**RNA binding motif protein 39 (Rbm39) in Rattus norvegicus [Q5BJP4]**

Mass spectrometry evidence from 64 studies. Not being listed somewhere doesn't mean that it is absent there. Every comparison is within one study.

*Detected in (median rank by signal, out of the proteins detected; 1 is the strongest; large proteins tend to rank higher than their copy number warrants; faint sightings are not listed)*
  thymus; #400 of 3800 (1 study)
  INS-1E cells; #570 of 6300 (2 studies, 550 to 600)
  INS-1 cells; #510 of 5000 (1 study)
  R28 cells; #470 of 4200 (1 study)
  oligodendrocyte precursor cells; #600 of 3400 (1 study)
  lung; #900 of 7600 (2 studies, 760 to 1000)
  RCS cells; #640 of 3400 (1 study)
  PC12 cells; #710 of 3600 (1 study)
  astrocytes; #730 of 3700 (1 study)
  heart primordium; #1100 of 7200 (1 study)
  testis; #940 of 4400 (2 studies, 830 to 1100)
  cerebellum molecular layer; #1000 of 5100 (1 study)
  primitive heart tube; #1300 of 7100 (1 study)
  cultured neuronal cells; #1200 of 6300 (1 study)
  cardiomyocytes; #1100 of 4700 (2 studies, 990 to 1300)
  NR8383 cells; #1300 of 6000 (1 study)
  kidney; #1400 of 6200 (4 studies, 1300 to 2000)
  neurointermediate lobe of pituitary; #1600 of 7400 (2 studies, 1300 to 1800)
  atrial cardiomyocytes; #1200 of 4400 (1 study)
  cortical neurons; #1100 of 3300 (2 studies)
  bone marrow mesenchymal stromal cells; #1700 of 7300 (1 study)
  cerebellar white matter; #1500 of 4900 (1 study)
  ependymal cells; #710 of 1100 (1 study)
  prostate; #1300 of 3900 (1 study)
  cardiomyocyte-neuron co-culture; #1100 of 2500 (1 study)
  brain; #1400 of 3900 (3 studies, 1300 to 2500)
  spinal cord; #1900 of 6700 (2 studies, 1400 to 2300)
  kidney tubules; #1800 of 5900 (1 study)
  glomerulus; #1900 of 6200 (1 study)
  nucleus accumbens; #1900 of 5900 (2 studies, 1400 to 2500)
  submandibular gland; #1800 of 4700 (1 study)
  colon; #1100 of 1800 (1 study)
  liver; #1700 of 3600 (8 studies, middle half 1600 to 1900)
  visual cortex; #1300 of 1900 (1 study)
  skeletal muscle; #1700 of 3400 (1 study)
  hippocampus; #2300 of 5600 (5 studies, 2200 to 3100)
  heart; #2400 of 5500 (4 studies, 2300 to 3300)
  heart left ventricle; #2000 of 3300 (4 studies, 1100 to 2400)
  trigeminal ganglion; #2400 of 4800 (1 study)
  cardiac fibroblasts; #1900 of 2800 (1 study)
  frontal cortex; #2800 of 5800 (2 studies, 2300 to 3400)
  spermatids; #2600 of 4200 (1 study)
  medial amygdala; #2700 of 4500 (1 study)
  Sertoli cells; #2900 of 4400 (1 study)
  spermatocytes; #2900 of 4300 (1 study)
  medial prefrontal cortex; #3000 of 4500 (1 study)

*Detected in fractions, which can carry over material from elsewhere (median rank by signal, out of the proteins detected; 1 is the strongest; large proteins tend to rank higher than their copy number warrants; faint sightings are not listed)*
  INS-1E cells, nucleus; #150 of 9300 (1 study)
  INS-1E cells, membranes; #450 of 9300 (1 study)
  forebrain, nucleus; #160 of 850 (1 study)
  liver, microsomes; #1400 of 5400 (1 study)

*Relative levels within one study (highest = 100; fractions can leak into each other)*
  testis 100, lung 72, kidney 63, skeletal muscle 33
  fractions of INS-1E cells: nucleus 100, membranes 21, whole 14, cytoplasm 2

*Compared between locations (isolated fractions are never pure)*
  cytoplasm vs total lysate — Rattus norvegicus INS-1E cells — 11× lower (n=3)
  nucleus vs total lysate — Rattus norvegicus INS-1E cells — 6.6× higher (n=3)
  leg muscle vs kidney — Rattus norvegicus — 1.7× lower (n=4)
  testis vs kidney — Rattus norvegicus — 1.6× higher (n=4)
  testis vs liver — Rattus norvegicus — 1.5× higher (n=3)

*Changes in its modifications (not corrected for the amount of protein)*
  S100 phosphorylation (Q5BJP4): hyperosmotic stress vs untreated — differentiated rat L6 myotubes — 2.4× lower (n=3)
  S127 and/or S129 phosphorylation (Q5BJP4): hyperosmotic stress vs untreated — differentiated rat L6 myotubes — 5.5× lower (n=3)